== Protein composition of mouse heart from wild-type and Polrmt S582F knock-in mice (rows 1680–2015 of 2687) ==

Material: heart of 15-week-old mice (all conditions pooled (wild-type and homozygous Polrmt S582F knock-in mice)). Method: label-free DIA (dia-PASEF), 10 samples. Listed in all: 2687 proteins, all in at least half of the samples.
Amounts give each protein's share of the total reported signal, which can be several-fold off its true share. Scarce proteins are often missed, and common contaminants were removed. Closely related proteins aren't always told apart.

1680. Iars1 [Q8BU30]	29 ppm
1681. Elob [P62869]	29 ppm
1682. Lsm2 [O35900]	29 ppm
1683. Phospho1 [Q8R2H9]	29 ppm
1684. Tiprl [Q8BH58]	29 ppm
1685. Rpl5 [P47962]	29 ppm
1686. Col6a1 [Q04857]	29 ppm
1687. Sdhc [Q9CZB0]	29 ppm
1688. Rps26 [P62855]	29 ppm
1689. Sh3glb2 [Q8R3V5]	29 ppm
1690. Septin8 [Q8CHH9]	29 ppm
1691. Efhd2 [Q9D8Y0]	29 ppm
1692. Wars2 [Q9CYK1]	29 ppm
1693. Ppp1r2 [Q9DCL8]	29 ppm
1694. Rpl36a [P83882]	29 ppm
1695. Cd5l [Q9QWK4]	29 ppm
1696. Eif4a2 [P10630]	29 ppm
1697. Oxsm [Q9D404]	29 ppm
1698. S100a10 [P08207]	29 ppm
1699. Dync1i2 [O88487]	29 ppm
1700. Mrps34 [Q9JIK9]	29 ppm
1701. Uso1 [Q9Z1Z0]	29 ppm
1702. Bax [Q07813]	28 ppm
1703. Mtx1 [P47802]	28 ppm
1704. Rab11fip5 [Q8R361]	28 ppm
1705. Nsf [P46460]	28 ppm
1706. Eif2a [Q8BJW6]	28 ppm
1707. Stmn1 [P54227]	28 ppm
1708. Ktn1 [Q61595]	28 ppm
1709. Myg1 [Q9JK81]	28 ppm
1710. Dnajc19 [Q9CQV7]	28 ppm
1711. Nudt5 [Q9JKX6]	28 ppm
1712. Sirt3 [Q8R104]	28 ppm
1713. Mrpl37 [Q921S7]	28 ppm
1714. Lsm12 [Q9D0R8]	28 ppm
1715. Eef1akmt1 [Q9CY45]	28 ppm
1716. P01637 Ig kappa chain V-V region T1	28 ppm
1717. Qsox1 [Q8BND5]	28 ppm
1718. Pter [Q60866]	28 ppm
1719. Dlg1 [Q811D0]	28 ppm
1720. Kif1b [Q60575]	28 ppm
1721. Ap2b1 [Q9DBG3]	28 ppm
1722. Fhod3 [Q76LL6]	28 ppm
1723. Mars2 [Q499X9]	28 ppm
1724. Srp14 [P16254]	28 ppm
1725. Mlf1 [Q9QWV4]	28 ppm
1726. Cops5 [O35864]	28 ppm
1727. Cnn3 [Q9DAW9]	28 ppm
1728. Kank2 [Q8BX02]	28 ppm
1729. Hspa12b [Q9CZJ2]	27 ppm
1730. Map2k2 [Q63932]	27 ppm
1731. Pcyt1a [P49586]	27 ppm
1732. Ppm1k [Q8BXN7]	27 ppm
1733. Dnlz [Q9D113]	27 ppm
1734. Dnaja4 [Q9JMC3]	27 ppm
1735. Nans [Q99J77]	27 ppm
1736. Nudt7 [Q99P30]	27 ppm
1737. Hgfac [Q9R098]	27 ppm
1738. Mylk [Q6PDN3]	27 ppm
1739. Prune1 [Q8BIW1]	27 ppm
1740. Q9CRC3 UPF0235 protein C15orf40 homolog	27 ppm
1741. Galk1 [Q9R0N0]	27 ppm
1742. Vwa1 [Q8R2Z5]	27 ppm
1743. Lrrc47 [Q505F5]	27 ppm
1744. Pam16 [Q9CQV1]	27 ppm
1745. Ppp1r13l [Q5I1X5]	27 ppm
1746. Phyh [O35386]	27 ppm
1747. Ppp2r2a [Q6P1F6]	27 ppm
1748. Pdlim3 [O70209]	27 ppm
1749. Pbdc1 [Q9D0B6]	27 ppm
1750. Rock2 [P70336]	27 ppm
1751. QNG1 [G3X8U3]	27 ppm
1752. Tomm6 [Q9CQN3]	27 ppm
1753. Septin9 [Q80UG5]	27 ppm
1754. Psmd12 [Q9D8W5]	27 ppm
1755. Tomm70 [Q9CZW5]	27 ppm
1756. Selenop [P70274]	27 ppm
1757. G3bp2 [P97379]	27 ppm
1758. Itga2b [Q9QUM0]	27 ppm
1759. C4bpa [P08607]	27 ppm
1760. Ufm1 [P61961]	27 ppm
1761. Igbp1 [Q61249]	27 ppm
1762. Tgfb1i1 [Q62219]	27 ppm
1763. Ruvbl2 [Q9WTM5]	27 ppm
1764. Rpl13a [P19253]	27 ppm
1765. Tbcc [Q8VCN9]	26 ppm
1766. Atp6v1a [P50516]	26 ppm
1767. C5 [P06684]	26 ppm
1768. Mmrn2 [A6H6E2]	26 ppm
1769. Erh [P84089]	26 ppm
1770. Mfn1 [Q811U4]	26 ppm
1771. Igkv12-41 [P01635]	26 ppm
1772. Prkag1 [O54950]	26 ppm
1773. Arfgap2 [Q99K28]	26 ppm
1774. Atg3 [Q9CPX6]	26 ppm
1775. Igkv6-17 [P01633]	26 ppm
1776. Mcur1 [Q9CXD6]	26 ppm
1777. Nubpl [Q9CWD8]	26 ppm
1778. Mrpl24 [Q9CQ06]	26 ppm
1779. Mtif2 [Q91YJ5]	26 ppm
1780. Nae1 [Q8VBW6]	26 ppm
1781. Cops7a [Q9CZ04]	26 ppm
1782. Psmd5 [Q8BJY1]	26 ppm
1783. Wasf2 [Q8BH43]	26 ppm
1784. Nln [Q91YP2]	26 ppm
1785. Vps26a [P40336]	26 ppm
1786. Rhot1 [Q8BG51]	26 ppm
1787. Atp6v1b2 [P62814]	26 ppm
1788. Aldh1l1 [Q8R0Y6]	26 ppm
1789. Eif3d [O70194]	26 ppm
1790. Ahcyl1 [Q80SW1]	26 ppm
1791. Ybx1 [P62960]	26 ppm
1792. Sephs2 [P97364]	26 ppm
1793. Eif4g1 [Q6NZJ6]	26 ppm
1794. Dmac2l [Q9CRA7]	26 ppm
1795. Mrpl47 [Q8K2Y7]	26 ppm
1796. Lgalsl [Q8VED9]	25 ppm
1797. Snrpg [P62309]	25 ppm
1798. Eif3h [Q91WK2]	25 ppm
1799. Mrpl9 [Q99N94]	25 ppm
1800. Dctn3 [Q9Z0Y1]	25 ppm
1801. Arcn1 [Q5XJY5]	25 ppm
1802. Rpl19 [P84099]	25 ppm
1803. Slk [O54988]	25 ppm
1804. Phyhd1 [Q9DB26]	25 ppm
1805. Sncg [Q9Z0F7]	25 ppm
1806. Tomm5 [B1AXP6]	25 ppm
1807. Yars1 [Q91WQ3]	25 ppm
1808. Mecp2 [Q9Z2D6]	25 ppm
1809. Sf1 [Q64213]	25 ppm
1810. Ctsz [Q9WUU7]	25 ppm
1811. Rpl32 [P62911]	25 ppm
1812. Sugt1 [Q9CX34]	25 ppm
1813. Rcsd1 [Q3UZA1]	25 ppm
1814. Ears2 [Q9CXJ1]	25 ppm
1815. Hdhd5 [Q91WM2]	25 ppm
1816. Naprt [Q8CC86]	25 ppm
1817. Ptbp2 [Q91Z31]	25 ppm
1818. Timm21 [Q8CCM6]	25 ppm
1819. Rras2 [P62071]	25 ppm
1820. Spryd4 [Q91WK1]	25 ppm
1821. Fadd [Q61160]	25 ppm
1822. Gmppb [Q8BTZ7]	25 ppm
1823. Flot1 [O08917]	25 ppm
1824. Mrps35 [Q8BJZ4]	24 ppm
1825. Dhodh [O35435]	24 ppm
1826. Uap1l1 [Q3TW96]	24 ppm
1827. Tjp1 [P39447]	24 ppm
1828. Arpc2 [Q9CVB6]	24 ppm
1829. C1qc [Q02105]	24 ppm
1830. Mrps5 [Q99N87]	24 ppm
1831. Dcun1d2 [Q8BZJ7]	24 ppm
1832. Mapkapk2 [P49138]	24 ppm
1833. Gatb [Q99JT1]	24 ppm
1834. Arpin [Q9D0A3]	24 ppm
1835. Galk2 [Q68FH4]	24 ppm
1836. Lrp1 [Q91ZX7]	24 ppm
1837. Tbrg4 [Q91YM4]	24 ppm
1838. Mrps7 [Q80X85]	24 ppm
1839. Mrpl16 [Q99N93]	24 ppm
1840. Hebp1 [Q9R257]	24 ppm
1841. Sirt2 [Q8VDQ8]	24 ppm
1842. Gls [D3Z7P3]	24 ppm
1843. Dync1li2 [Q6PDL0]	24 ppm
1844. Gns [Q8BFR4]	24 ppm
1845. Anks1a [P59672]	24 ppm
1846. Aars1 [Q8BGQ7]	24 ppm
1847. Mrpl57 [Q9CQF8]	24 ppm
1848. Pdf [S4R2K0]	24 ppm
1849. Ehbp1l1 [Q99MS7]	24 ppm
1850. Rnase4 [Q9JJH1]	24 ppm
1851. Hnrnph2 [P70333]	24 ppm
1852. Nhlrc2 [Q8BZW8]	24 ppm
1853. Ckap4 [Q8BMK4]	23 ppm
1854. Spp2 [Q8K1I3]	23 ppm
1855. Csdc2 [Q91YQ3]	23 ppm
1856. Ggct [Q9D7X8]	23 ppm
1857. Gapvd1 [Q6PAR5]	23 ppm
1858. Ctnnd1 [P30999]	23 ppm
1859. Sgcb [P82349]	23 ppm
1860. Psmb7 [P70195]	23 ppm
1861. Ganab [Q8BHN3]	23 ppm
1862. Agrn [A2ASQ1]	23 ppm
1863. Mrps30 [Q9D0G0]	23 ppm
1864. Fam114a2 [Q8VE88]	23 ppm
1865. Nudt19 [P11930]	23 ppm
1866. Puf60 [Q3UEB3]	23 ppm
1867. Hdgfl3 [Q9JMG7]	23 ppm
1868. Ablim2 [Q8BL65]	23 ppm
1869. Rab5c [P35278]	23 ppm
1870. Impdh2 [P24547]	23 ppm
1871. Pals2 [Q9JLB0]	23 ppm
1872. Mrps15 [Q9DC71]	23 ppm
1873. Strn [O55106]	23 ppm
1874. Snx1 [Q9WV80]	23 ppm
1875. Aip [O08915]	23 ppm
1876. Dysf [Q9ESD7]	23 ppm
1877. Eps15l1 [Q60902]	23 ppm
1878. Sh3gl1 [Q62419]	23 ppm
1879. Edf1 [Q9JMG1]	23 ppm
1880. Tubb6 [Q922F4]	23 ppm
1881. Dtymk [P97930]	23 ppm
1882. Coq4 [Q8BGB8]	22 ppm
1883. Triap1 [Q9D8Z2]	22 ppm
1884. Vps25 [Q9CQ80]	22 ppm
1885. Rab2a [P53994]	22 ppm
1886. C9 [P06683]	22 ppm
1887. Twf1 [Q91YR1]	22 ppm
1888. Camk2g [Q923T9]	22 ppm
1889. Hnrnpul2 [Q00PI9]	22 ppm
1890. Cops3 [O88543]	22 ppm
1891. Rpl36 [P47964]	22 ppm
1892. S100a1 [P56565]	22 ppm
1893. Mt1 [P02802]	22 ppm
1894. Vars2 [Q3U2A8]	22 ppm
1895. Mars1 [Q68FL6]	22 ppm
1896. Impa2 [Q91UZ5]	22 ppm
1897. Sco2 [Q8VCL2]	22 ppm
1898. Phf5a [P83870]	22 ppm
1899. Srm [Q64674]	22 ppm
1900. Qars1 [Q8BML9]	22 ppm
1901. Ostf1 [Q62422]	22 ppm
1902. Snrpd2 [P62317]	22 ppm
1903. Afdn [Q9QZQ1]	22 ppm
1904. Obsl1 [D3YYU8]	22 ppm
1905. Nploc4 [P60670]	22 ppm
1906. Phgdh [Q61753]	22 ppm
1907. Igkv5-48 [P01642]	22 ppm
1908. Psmd3 [P14685]	22 ppm
1909. Sdcbp [O08992]	22 ppm
1910. Swap70 [Q6A028]	22 ppm
1911. Proz [Q9CQW3]	22 ppm
1912. Mrpl52 [Q9D0Y8]	22 ppm
1913. Itga6 [Q61739]	22 ppm
1914. G6pdx [Q00612]	22 ppm
1915. Psmg2 [Q9EST4]	22 ppm
1916. Stx12 [Q9ER00]	22 ppm
1917. Trmu [Q9DAT5]	22 ppm
1918. Emc2 [Q9CRD2]	22 ppm
1919. Dohh [Q99LN9]	22 ppm
1920. Pea15 [Q62048]	22 ppm
1921. Arhgef7 [Q9ES28]	22 ppm
1922. Timm23 [Q9WTQ8]	22 ppm
1923. Ciapin1 [Q8WTY4]	22 ppm
1924. Hgs [Q99LI8]	22 ppm
1925. Farsa [Q8C0C7]	22 ppm
1926. Ubqln4 [Q99NB8]	22 ppm
1927. Apcs [P12246]	21 ppm
1928. Lyrm9 [Q3UN90]	21 ppm
1929. Rgn [Q64374]	21 ppm
1930. Asph [Q8BSY0]	21 ppm
1931. Lsm4 [Q9QXA5]	21 ppm
1932. Vars1 [Q9Z1Q9]	21 ppm
1933. Dctn4 [Q8CBY8]	21 ppm
1934. Pon3 [Q62087]	21 ppm
1935. Cth [Q8VCN5]	21 ppm
1936. Rab6a [P35279]	21 ppm
1937. Cnn2 [Q08093]	21 ppm
1938. Abcf1 [Q6P542]	21 ppm
1939. Tpr [F6ZDS4]	21 ppm
1940. Snx6 [Q6P8X1]	21 ppm
1941. Huwe1 [Q7TMY8]	21 ppm
1942. Cpne1 [Q8C166]	21 ppm
1943. Efemp1 [Q8BPB5]	21 ppm
1944. Ptbp1 [P17225]	21 ppm
1945. Rbm14 [Q8C2Q3]	21 ppm
1946. Grb14 [Q9JLM9]	21 ppm
1947. Dnajc11 [Q5U458]	21 ppm
1948. Cops2 [P61202]	21 ppm
1949. Egln1 [Q91YE3]	21 ppm
1950. Mrpl4 [Q9DCU6]	21 ppm
1951. Ciao1 [Q99KN2]	21 ppm
1952. Tefm [Q5SSK3]	21 ppm
1953. Nherf1 [P70441]	21 ppm
1954. Rprd1b [Q9CSU0]	21 ppm
1955. Rnf123 [Q5XPI3]	21 ppm
1956. Rbbp9 [O88851]	21 ppm
1957. Mrpl2 [Q9D773]	21 ppm
1958. Adi1 [Q99JT9]	21 ppm
1959. Ap1b1 [O35643]	21 ppm
1960. Ruvbl1 [P60122]	21 ppm
1961. Lamtor1 [Q9CQ22]	21 ppm
1962. Mbl2 [P41317]	21 ppm
1963. Tomm34 [Q9CYG7]	21 ppm
1964. Ap2m1 [P84091]	21 ppm
1965. Nlrx1 [Q3TL44]	21 ppm
1966. Tcerg1 [Q8CGF7]	21 ppm
1967. Lancl1 [O89112]	21 ppm
1968. Trim55 [G3X8Y1]	21 ppm
1969. Cyfip1/Cyfip2 [Q7TMB8]	21 ppm
1970. Apex1 [P28352]	20 ppm
1971. Srp9 [P49962]	20 ppm
1972. Prdx4 [O08807]	20 ppm
1973. Popdc1 [Q9ES83]	20 ppm
1974. Myadm [O35682]	20 ppm
1975. Vamp3 [P63024]	20 ppm
1976. Ltbp4 [Q8K4G1]	20 ppm
1977. Sf3a1 [Q8K4Z5]	20 ppm
1978. Mrps2 [Q924T2]	20 ppm
1979. Rab3a [P63011]	20 ppm
1980. Rcan1 [Q9JHG6]	20 ppm
1981. Ndufaf8 [A2AMZ4]	20 ppm
1982. Hras [Q61411]	20 ppm
1983. Cdc42bpb [Q7TT50]	20 ppm
1984. Lama5 [Q61001]	20 ppm
1985. Hspb3 [Q9QZ57]	20 ppm
1986. Ddah1 [Q9CWS0]	20 ppm
1987. Cyth1 [Q9QX11]	20 ppm
1988. Dnaja1 [P63037]	20 ppm
1989. Slc25a22 [Q9D6M3]	20 ppm
1990. Yap1 [P46938]	20 ppm
1991. Pank4 [Q80YV4]	20 ppm
1992. Fxr2 [Q9WVR4]	20 ppm
1993. Myh11 [O08638]	20 ppm
1994. Q6PIU9 Uncharacterized protein FLJ45252 homolog	20 ppm
1995. Golga3 [P55937]	20 ppm
1996. Hcfc1 [Q61191]	20 ppm
1997. Fn3k [Q9ER35]	20 ppm
1998. Nufip2 [Q5F2E7]	20 ppm
1999. Mterf2 [Q8BKY8]	20 ppm
2000. Mrps31 [Q61733]	20 ppm
2001. Lhpp [Q9D7I5]	20 ppm
2002. Numa1 [E9Q7G0]	20 ppm
2003. Kpna6 [O35345]	20 ppm
2004. Ppp2r5a [Q6PD03]	20 ppm
2005. Pcyox1 [Q9CQF9]	20 ppm
2006. Epb41l2 [O70318]	20 ppm
2007. Eif3f [Q9DCH4]	20 ppm
2008. Slc12a7 [Q9WVL3]	20 ppm
2009. Dffa [O54786]	20 ppm
2010. Abi1 [Q8CBW3]	20 ppm
2011. Sar1b [Q9CQC9]	19 ppm
2012. Tomm22 [Q9CPQ3]	19 ppm
2013. Mtch1 [Q791T5]	19 ppm
2014. Epn1 [Q80VP1]	19 ppm
2015. Asb2 [Q8K0L0]	19 ppm